**Cricetulus griseus I79_007819, Leukotriene A-4 hydrolase**

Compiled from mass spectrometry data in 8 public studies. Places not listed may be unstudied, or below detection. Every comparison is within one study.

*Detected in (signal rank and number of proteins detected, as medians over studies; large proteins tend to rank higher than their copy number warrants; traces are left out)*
  CHO-K1 cells [#350 of 3000 (5 studies, 210 to 680)]
  V79 cells [#780 of 2200 (1 study)]
  CHO-K1GS cells [#1600 of 4700 (1 study)]

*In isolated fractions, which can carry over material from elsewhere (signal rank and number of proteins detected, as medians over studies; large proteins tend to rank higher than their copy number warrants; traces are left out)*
  CHO cells, culture medium [#350 of 1400 (1 study)]
  CHO cells, subcellular fractions pooled [#650 of 4600 (1 study)]